Protein changes on differentiation of wild-type human SH-SY5Y neuroblastoma cells [1-317 of 2221]

Wild-type SH-SY5Y neuroblastoma cells were cultured in expansion medium or in differentiation medium, which induces a neuron-like phenotype. Whole-cell proteomes were compared by label-free data-independent mass spectrometry. The cells were controls for a USP7 heterozygous line.

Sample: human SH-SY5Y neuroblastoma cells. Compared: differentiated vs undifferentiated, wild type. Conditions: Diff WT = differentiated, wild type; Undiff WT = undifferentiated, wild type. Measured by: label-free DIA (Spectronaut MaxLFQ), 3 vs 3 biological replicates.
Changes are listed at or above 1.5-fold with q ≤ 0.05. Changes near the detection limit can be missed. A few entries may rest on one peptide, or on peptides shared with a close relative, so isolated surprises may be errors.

Of 5757 proteins tested, 1187 were higher and 1034 lower in “Diff WT” than in “Undiff WT”.

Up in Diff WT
gene name,name,factor,replicates agreeing,q
MAPT,Microtubule-associated protein tau,87×,3/3,1e-06
PCSK1N,ProSAAS,57×,3/3,1e-07
SCG3,Secretogranin-3,46×,3/3,7e-08
CHGA,Chromogranin-A,42×,3/3,8e-09
SYP,Synaptophysin,40×,3/3,4e-06
BASP1,Brain acid soluble protein 1,32×,3/3,8e-08
LAMA5,Laminin subunit alpha-5,25×,3/3,4e-06
NOVA2,RNA-binding protein Nova-2,23×,3/3,4e-07
CD63,CD63 antigen,21×,3/3,1e-06
PCBD1,Pterin-4-alpha-carbinolamine dehydratase,20×,3/3,2e-07
SNAP25,Synaptosomal-associated protein 25,19×,3/3,2e-07
BCAR1,Breast cancer anti-estrogen resistance protein 1,19×,3/3,1e-06
TNS3,Tensin-3,18×,3/3,3e-07
INA,Alpha-internexin,18×,3/3,5e-09
RET,Proto-oncogene tyrosine-protein kinase receptor Ret,16×,3/3,5e-08
VGF,Neurosecretory protein VGF,15×,3/3,5e-09
GPC2,Glypican-2,15×,3/3,9e-08
SCG2,Secretogranin-2,15×,3/3,3e-07
SNX18,Sorting nexin-18,14×,3/3,3e-07
SOD2,"Superoxide dismutase [Mn], mitochondrial",14×,3/3,3e-07
VCAN,Versican core protein,13×,3/3,3e-08
ELAVL3,ELAV-like protein 3,12×,3/3,2e-08
DCX,Neuronal migration protein doublecortin,11×,3/3,2e-08
DCHS1,Protocadherin-16,11×,3/3,3e-07
DDAH1,"N(G),N(G)-dimethylarginine dimethylaminohydrolase 1",10×,3/3,3e-09
ELAVL2,ELAV-like protein 2,9.8×,3/3,1e-06
FAM169A,Soluble lamin-associated protein of 75 kDa,9.8×,3/3,0.001
EMILIN1,EMILIN-1,9.6×,3/3,1e-07
RUFY3,Protein RUFY3,9.5×,3/3,2e-08
LETM2,"LETM1 domain-containing protein LETM2, mitochondrial",9.4×,2/2,6e-07
NOVA1,RNA-binding protein Nova-1,9.4×,3/3,1e-07
PTS,6-pyruvoyl tetrahydrobiopterin synthase,9.3×,3/3,0.0005
MFGE8,Lactadherin,9.2×,3/3,5e-06
RAB3C,Ras-related protein Rab-3C,8.9×,3/3,1e-06
SEPTIN3,Neuronal-specific septin-3,8.8×,3/3,1e-08
FOXC1,Forkhead box protein C1,8.8×,3/3,0.0001
CRMP1,Dihydropyrimidinase-related protein 1,8.8×,3/3,4e-09
GNG2,Guanine nucleotide-binding protein G(I)/G(S)/G(O) subunit gamma-2,8.6×,3/3,2e-07
PROSER1,Proline and serine-rich protein 1,8.6×,2/2,0.04
HEBP2,Heme-binding protein 2,8.5×,3/3,8e-07
TAGLN3,Transgelin-3,8.5×,3/3,2e-08
OGA,Protein O-GlcNAcase,8.2×,3/3,4e-08
SHTN1,Shootin-1,8.2×,3/3,1e-07
SORL1,Sortilin-related receptor,8.2×,3/3,4e-06
KIF1A,Kinesin-like protein KIF1A,7.9×,3/3,7e-05
FTH1,Ferritin heavy chain,7.7×,3/3,2e-08
EPHB2,Ephrin type-B receptor 2,7.6×,3/3,6e-06
CCDC92,Coiled-coil domain-containing protein 92,7.5×,3/3,0.0006
PGM2L1,"Glucose 1,6-bisphosphate synthase",7.4×,3/3,2e-05
NACAD,NAC-alpha domain-containing protein 1,7.2×,3/3,9e-07
MAP2,Microtubule-associated protein 2,7.2×,3/3,5e-09
PARS2,"Probable proline--tRNA ligase, mitochondrial",7.1×,3/3,0.0003
SELENOM,Selenoprotein M,7×,3/3,0.004
BLMH,Bleomycin hydrolase,7×,3/3,2e-07
EFNB2,Ephrin-B2,6.8×,3/3,2e-05
GSTA4,Glutathione S-transferase A4,6.8×,3/3,1e-05
NCSTN,Nicastrin,6.7×,3/3,4e-08
CHRNA3,Neuronal acetylcholine receptor subunit alpha-3,6.6×,3/3,3e-05
PPP6R2,Serine/threonine-protein phosphatase 6 regulatory subunit 2,6.5×,3/3,9e-05
CRABP1,Cellular retinoic acid-binding protein 1,6.4×,3/3,6e-07
DNASE2,Deoxyribonuclease-2-alpha,6×,3/3,0.0003
FAM241B,Protein FAM241B,6×,3/3,4e-07
PBX3,Pre-B-cell leukemia transcription factor 3,6×,3/3,0.001
ACBD7,Acyl-CoA-binding domain-containing protein 7,5.9×,3/3,1e-05
ATP5MC1/ATP5MC3/ATP5MC2,"ATP synthase F(0) complex subunit C1, mitochondrial",5.9×,2/2,1e-05
SOD1,Superoxide dismutase [Cu-Zn],5.9×,3/3,2e-08
GRAMD1A,Protein Aster-A,5.9×,3/3,0.0004
ZNF579,Zinc finger protein 579,5.8×,3/3,0.002
WDR47,WD repeat-containing protein 47,5.8×,3/3,2e-06
PICK1,PRKCA-binding protein,5.8×,3/3,9e-05
STMN3,Stathmin-3,5.7×,3/3,7e-05
NEFM,Neurofilament medium polypeptide,5.7×,3/3,9e-09
RAB6B,Ras-related protein Rab-6B,5.7×,3/3,9e-06
SELENOS,Selenoprotein S,5.6×,3/3,7e-05
MT-CYB,Cytochrome b,5.5×,3/3,0.01
NAGA,Alpha-N-acetylgalactosaminidase,5.5×,3/3,0.0008
REC8,Meiotic recombination protein REC8 homolog,5.5×,3/3,0.0009
SLC44A2,Choline transporter-like protein 2,5.5×,3/3,0.0001
ACP2,Lysosomal acid phosphatase,5.4×,3/3,2e-07

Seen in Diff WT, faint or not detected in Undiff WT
gene,protein,replicates detected
CRABP2,Cellular retinoic acid-binding protein 2,3/3
CHGB,Secretogranin-1,3/3
CYP26B1,Cytochrome P450 26B1,3/3
TGM2,Protein-glutamine gamma-glutamyltransferase 2,3/3
ASS1,Argininosuccinate synthase,3/3
L1CAM,Neural cell adhesion molecule L1,3/3
MTCL3,Microtubule cross-linking factor 3,3/3
TIMP3,Metalloproteinase inhibitor 3,3/3
FTL,Ferritin light chain,3/3
STX1A,Syntaxin-1A,3/3
DACH1,Dachshund homolog 1,3/3
HID1,Protein HID1,3/3
NPTX2,Neuronal pentraxin-2,3/3
SGSH,N-sulphoglucosamine sulphohydrolase,3/3
HSPA12A,Heat shock 70 kDa protein 12A,3/3
ALK,ALK tyrosine kinase receptor,3/3
RUNDC3A,RUN domain-containing protein 3A,3/3
GDAP1L1,Ganglioside-induced differentiation-associated protein 1-like 1,3/3
AGA,N(4)-(beta-N-acetylglucosaminyl)-L-asparaginase,3/3
RAB27B,Ras-related protein Rab-27B,3/3
MAPK8IP3,C-Jun-amino-terminal kinase-interacting protein 3,3/3
FBLL1,RNA 2'-O-methyltransferase FBLL1,3/3
SUSD2,Sushi domain-containing protein 2,3/3
NAPB,Beta-soluble NSF attachment protein,3/3
MMP15,Matrix metalloproteinase-15,3/3
RIMS3,Regulating synaptic membrane exocytosis protein 3,3/3
NCAM2,Neural cell adhesion molecule 2,3/3
HOXD8,Homeobox protein Hox-D8,3/3
ARSA,Arylsulfatase A,3/3
TRIM36,E3 ubiquitin-protein ligase TRIM36,3/3
SYT11,Synaptotagmin-11,3/3
ACTL6B,Actin-like protein 6B,3/3
STX3,Syntaxin-3,3/3
NEBL,Nebulette,3/3
ODC1,Ornithine decarboxylase,3/3
LZTS1,Leucine zipper putative tumor suppressor 1,3/3
CYP26A1,Cytochrome P450 26A1,3/3
ZSCAN18,Zinc finger and SCAN domain-containing protein 18,3/3
SIRT2,NAD-dependent protein deacetylase sirtuin-2,3/3
IGFBP5,Insulin-like growth factor-binding protein 5,3/3
VANGL2,Vang-like protein 2,3/3
OPA3,Optic atrophy 3 protein,3/3
IGFBPL1,Insulin-like growth factor-binding protein-like 1,3/3
DHRS3,Short-chain dehydrogenase/reductase 3,3/3
CHDH,"Choline dehydrogenase, mitochondrial",3/3
GDF10,Growth/differentiation factor 10,3/3
CALB1,Calbindin,3/3
PTPRF,Receptor-type tyrosine-protein phosphatase F,3/3
BRSK1,Serine/threonine-protein kinase BRSK1,3/3
DLG2,Disks large homolog 2,3/3
FZD7,Frizzled-7,3/3
FUCA2,Plasma alpha-L-fucosidase,3/3
SMOC1,SPARC-related modular calcium-binding protein 1,3/3
SLC22A17,Solute carrier family 22 member 17,3/3
PAK3,Serine/threonine-protein kinase PAK 3,3/3
MAPK12,Mitogen-activated protein kinase 12,3/3
ZNF219,Zinc finger protein 219,3/3
SIAE,Sialate O-acetylesterase,3/3
SIGMAR1,Sigma non-opioid intracellular receptor 1,3/3
CPLX2,Complexin-2,3/3
NANOS1,Nanos homolog 1,3/3
AGTPBP1,Cytosolic carboxypeptidase 1,3/3
ARHGAP36,Rho GTPase-activating protein 36,3/3
SYN1,Synapsin-1,3/3
CRELD1,"Isoform of Q96HD1, protein disulfide-isomerase",3/3
REM2,GTP-binding protein REM 2,3/3
GLCCI1,Glucocorticoid-induced transcript 1 protein,3/3
TACC2,Transforming acidic coiled-coil-containing protein 2,3/3
FYN,Tyrosine-protein kinase Fyn,3/3
RHOB,Rho-related GTP-binding protein RhoB,3/3
SDHAF4,"Succinate dehydrogenase assembly factor 4, mitochondrial",3/3
SIPA1L2,Signal-induced proliferation-associated 1-like protein 2,3/3
BBS2,BBSome complex member BBS2,3/3
PNMA1,Paraneoplastic antigen Ma1,3/3
GDAP2,Ganglioside-induced differentiation-associated protein 2,3/3
PMM1,Phosphomannomutase 1,3/3
CAMSAP3,Calmodulin-regulated spectrin-associated protein 3,3/3
WASF1,Actin-binding protein WASF1,3/3
MAP6,Microtubule-associated protein 6,3/3
SERPINE2,Glia-derived nexin,3/3

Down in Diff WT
gene,protein name,factor,replicates agreeing,q
STBD1,Starch-binding domain-containing protein 1,33×,2/2,0.0003
ABLIM1,Actin-binding LIM protein 1,28×,3/3,1e-07
YAP1,Transcriptional coactivator YAP1,21×,2/2,2e-06
INF2,Inverted formin-2,18×,2/2,9e-05
DPY19L2,"Isoform of Q6NUT2, Probable C-mannosyltransferase DPY19L2",17×,2/2,3e-05
NQO1,NAD(P)H dehydrogenase [quinone] 1,16×,2/2,2e-05
RASA4B,Ras GTPase-activating protein 4B,15×,3/3,8e-08
AHNAK,Neuroblast differentiation-associated protein AHNAK,14×,3/3,4e-09
PDLIM1,PDZ and LIM domain protein 1,14×,2/2,0.0001
SDC2,Syndecan-2,14×,3/3,0.0002
CD9,CD9 antigen,13×,3/3,4e-08
PDLIM3,PDZ and LIM domain protein 3,13×,3/3,1e-06
KCTD12,BTB/POZ domain-containing protein KCTD12,12×,3/3,2e-07
ADAM22,Disintegrin and metalloproteinase domain-containing protein 22,9.9×,3/3,6e-07
CD151,CD151 antigen,9.8×,3/3,6e-05
PIR,Pirin,9.6×,3/3,2e-07
ISOC1,Isochorismatase domain-containing protein 1,9.5×,3/3,6e-08
EGFR,Epidermal growth factor receptor,9.3×,3/3,2e-08
PRKCA,Protein kinase C alpha type,9.3×,3/3,7e-05
ANXA2,Annexin A2,9.2×,3/3,4e-09
NRCAM,Neuronal cell adhesion molecule,9.1×,3/3,2e-08
PPFIBP1,Liprin-beta-1,9.1×,3/3,8e-08
LYN,Tyrosine-protein kinase Lyn,9.1×,3/3,0.0001
SLC1A5,Neutral amino acid transporter B(0),9.1×,3/3,5e-07
HK2,Hexokinase-2,9×,3/3,9e-06
FHL1,Four and a half LIM domains protein 1,8.9×,3/3,3e-08
CDYL,Chromodomain Y-like protein,8.5×,3/3,5e-05
TFAP4,Transcription factor AP-4,8.1×,2/2,0.0006
P4HA2,Prolyl 4-hydroxylase subunit alpha-2,8×,3/3,1e-06
FHOD1,FH1/FH2 domain-containing protein 1,7.6×,3/3,7e-06
PLS3,Plastin-3,7.4×,3/3,5e-09
MARK4,MAP/microtubule affinity-regulating kinase 4,7.2×,3/3,1e-05
AKR1C3,Aldo-keto reductase family 1 member C3,7.2×,2/2,1e-05
S100A6,Protein S100-A6,7×,3/3,3e-06
TPM1,Tropomyosin alpha-1 chain,6.8×,3/3,6e-08
UBXN8,UBX domain-containing protein 8,6.5×,2/2,0.004
RTL1,Retrotransposon-like protein 1,6.5×,3/3,3e-08
TMEM87A,Transmembrane protein 87A,6.4×,2/2,0.004
NDUFC1,"NADH dehydrogenase [ubiquinone] 1 subunit C1, mitochondrial",6.2×,3/3,0.002
MT-ND5,NADH-ubiquinone oxidoreductase chain 5,6×,2/2,7e-05
LMNA,Prelamin-A/C,6×,3/3,3e-09
VIM,Vimentin,5.8×,3/3,4e-08
P3H3,Prolyl 3-hydroxylase 3,5.6×,3/3,1e-06
SYNPO2,Synaptopodin-2,5.6×,3/3,8e-08
STK26,Serine/threonine-protein kinase 26,5.5×,3/3,2e-06
MRC2,C-type mannose receptor 2,5.3×,3/3,8e-06
CBS,Cystathionine beta-synthase,5.3×,3/3,3e-07
HELLS,Lymphoid-specific helicase,5.2×,3/3,4e-07
DOHH,Deoxyhypusine hydroxylase,5.2×,3/3,3e-06
METTL5,rRNA N(6)-adenosine-methyltransferase METTL5,5.1×,2/2,0.0005
C11orf96,Uncharacterized protein C11orf96,5.1×,3/3,0.0002
DAP,Death-associated protein 1,5.1×,3/3,0.006
PHYHIPL,Phytanoyl-CoA hydroxylase-interacting protein-like,5×,3/3,3e-08
GNG12,Guanine nucleotide-binding protein G(I)/G(S)/G(O) subunit gamma-12,4.9×,3/3,1e-06
PLS1,Plastin-1,4.9×,2/2,2e-05
GATA3,Trans-acting T-cell-specific transcription factor GATA-3,4.7×,3/3,1e-05
LPCAT2,Lysophosphatidylcholine acyltransferase 2,4.7×,3/3,1e-05
CHORDC1,Cysteine and histidine-rich domain-containing protein 1,4.6×,3/3,6e-07
DAPK3,Death-associated protein kinase 3,4.6×,2/2,0.0003
AK4,"Adenylate kinase 4, mitochondrial",4.6×,3/3,0.0003
BCAT1,"Branched-chain-amino-acid aminotransferase, cytosolic",4.5×,3/3,4e-08
SNAP23,Synaptosomal-associated protein 23,4.5×,3/3,8e-07
LMCD1,LIM and cysteine-rich domains protein 1,4.4×,3/3,6e-05
HSP90AB4P,Putative heat shock protein HSP 90-beta 4,4.4×,3/3,7e-05
PLOD1,"Procollagen-lysine,2-oxoglutarate 5-dioxygenase 1",4.3×,3/3,1e-07
DNAAF5,Dynein axonemal assembly factor 5,4.2×,3/3,4e-07
GYS1,"Glycogen [starch] synthase, muscle",4.2×,3/3,1e-05
PRPH,Peripherin,4.2×,2/2,8e-08
P4HA1,Prolyl 4-hydroxylase subunit alpha-1,4.1×,3/3,4e-08
ALKBH2,DNA oxidative demethylase ALKBH2,4.1×,3/3,2e-05
LTV1,Protein LTV1 homolog,4.1×,3/3,5e-06
SLC2A1,"Solute carrier family 2, facilitated glucose transporter member 1",4.1×,3/3,8e-06
ZNF622,Cytoplasmic 60S subunit biogenesis factor ZNF622,4×,3/3,5e-05
ELMO1,Engulfment and cell motility protein 1,4×,3/3,0.0001
RPP40,Ribonuclease P protein subunit p40,4×,2/2,0.04
EAPP,E2F-associated phosphoprotein,4×,3/3,0.003
UTP25,U3 small nucleolar RNA-associated protein 25 homolog,4×,3/3,5e-06
ELOVL1,Very long chain fatty acid elongase 1,3.9×,3/3,0.0002
OCC1,Overexpressed in colon carcinoma 1 protein,3.9×,3/3,0.001

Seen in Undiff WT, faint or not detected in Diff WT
symbol,protein name,replicates detected
S100A10,Protein S100-A10,3/3
SYNM,Synemin,3/3
TJP2,Tight junction protein 2,3/3
MAN1A1,"Mannosyl-oligosaccharide 1,2-alpha-mannosidase IA",3/3
ELL3,"Isoform of Q9HB65, RNA polymerase II elongation factor ELL3",3/3
PLCXD3,PI-PLC X domain-containing protein 3,3/3
GNG5B/GNG5,Guanine nucleotide-binding protein G(I)/G(S)/G(O) subunit gamma-5B,3/3
ITGAE,Integrin alpha-E,3/3
MT-ND4,NADH-ubiquinone oxidoreductase chain 4,3/3
RAB6C,Ras-related protein Rab-6C,3/3
MBNL1,Muscleblind-like protein 1,3/3
FILIP1L,Filamin A-interacting protein 1-like,3/3
PPP4R4,Serine/threonine-protein phosphatase 4 regulatory subunit 4,3/3
ENG,Endoglin,3/3
VASN,Vasorin,3/3
IRF6,Interferon regulatory factor 6,3/3
SCLT1,Sodium channel and clathrin linker 1,3/3
CHRAC1,Chromatin accessibility complex protein 1,3/3
SYNPO,Synaptopodin,3/3
HEATR5A,HEAT repeat-containing protein 5A,3/3
TMEM123,Porimin,3/3
EPHA2,Ephrin type-A receptor 2,3/3
L3HYPDH,Trans-3-hydroxy-L-proline dehydratase,3/3
KCNH2,Voltage-gated inwardly rectifying potassium channel KCNH2,3/3
PTGS1,Prostaglandin G/H synthase 1,3/3
ANXA1,Annexin A1,3/3
TRABD,TraB domain-containing protein,3/3
NRP1,Neuropilin-1,3/3
LPP,Lipoma-preferred partner,3/3
NEXN,Nexilin,3/3
TMEM108,Transmembrane protein 108,3/3
ABCD2,ATP-binding cassette sub-family D member 2,3/3
GGCX,Vitamin K-dependent gamma-carboxylase,3/3
RTL5,Retrotransposon Gag-like protein 5,3/3
GRK3,G protein-coupled receptor kinase 3,3/3
S100A13,Protein S100-A13,3/3
MAP3K1,Mitogen-activated protein kinase kinase kinase 1,3/3
ARHGEF28,Rho guanine nucleotide exchange factor 28,3/3
RAPGEF4,Rap guanine nucleotide exchange factor 4,3/3
MYLK,"Myosin light chain kinase, smooth muscle",3/3
SELENOT,Thioredoxin reductase-like selenoprotein T,3/3
UNC5B,Netrin receptor UNC5B,3/3
TCF7L2,"Isoform of Q9NQB0, Transcription factor 7-like 2",3/3
SLC38A2,Sodium-coupled neutral amino acid symporter 2,3/3
BCL2L12,Bcl-2-like protein 12,3/3
GATA4,Transcription factor GATA-4,3/3
RAD51AP1,RAD51-associated protein 1,3/3
TAGLN,Transgelin,3/3
SMAD9,Mothers against decapentaplegic homolog 9,3/3
ACE,Angiotensin-converting enzyme,3/3
TTK,Dual specificity protein kinase TTK,3/3
ID1,DNA-binding protein inhibitor ID-1,3/3
EFNB1,Ephrin-B1,3/3
ARHGEF6,Rho guanine nucleotide exchange factor 6,3/3
COL5A1,Collagen alpha-1(V) chain,3/3
ATP11A,Phospholipid-transporting ATPase IH,3/3
GNPDA2,Glucosamine-6-phosphate deaminase 2,3/3
TSPAN8,Tetraspanin-8,3/3
PCDH9,Protocadherin-9,3/3
RAB31,Ras-related protein Rab-31,3/3
ENO3,Beta-enolase,3/3
TMEM87B,Transmembrane protein 87B,3/3
GATA2,Endothelial transcription factor GATA-2,3/3
SLC38A1,Sodium-coupled neutral amino acid symporter 1,3/3
GALNT13,Polypeptide N-acetylgalactosaminyltransferase 13,3/3
HS2ST1,Heparan sulfate 2-O-sulfotransferase 1,3/3
MARVELD1,MARVEL domain-containing protein 1,3/3
ASTN2,Astrotactin-2,3/3
SLC27A6,Long-chain fatty acid transport protein 6,3/3
POLE4,DNA polymerase epsilon subunit 4,3/3
PYCR3,Pyrroline-5-carboxylate reductase 3,3/3
UAP1L1,UDP-N-acetylhexosamine pyrophosphorylase-like protein 1,3/3
ZZEF1,Zinc finger ZZ-type and EF-hand domain-containing protein 1,3/3
IRAK1,Interleukin-1 receptor-associated kinase 1,3/3
JADE3,Protein Jade-3,3/3
C4A,Complement C4-A,3/3
TCF20,Transcription factor 20,3/3
HERC5,E3 ISG15--protein ligase HERC5,3/3
UQCC5,Ubiquinol-cytochrome c reductase complex assembly factor 5,3/3

Neuronal and secretory-granule proteins rise strongly, including tau, chromogranin A, synaptophysin, secretogranins, SNAP25 and VGF. Proliferative and mesenchymal-associated proteins such as YAP1, EGFR, CD9 and AHNAK fall.